## Oryza sativa SS1 (Soluble starch synthase 1, chloroplastic/amyloplastic)

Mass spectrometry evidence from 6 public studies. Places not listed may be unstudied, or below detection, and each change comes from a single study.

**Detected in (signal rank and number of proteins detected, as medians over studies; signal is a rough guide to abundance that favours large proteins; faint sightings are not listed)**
seed	no. 340 of 6000 (1 study)
leaf	no. 1800 of 6200 (3 studies, 830 to 5500)
leaf (Oryza sativa with Magnaporthe oryzae)	no. 1300 of 2300 (1 study)
shoot	no. 2100 of 4300 (1 study)
shoot (Oryza sativa with Rhizoctonia solani)	no. 2100 of 4300 (1 study)

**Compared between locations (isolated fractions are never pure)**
seed vs leaf, in Oryza sativa: 74-fold higher (n=3)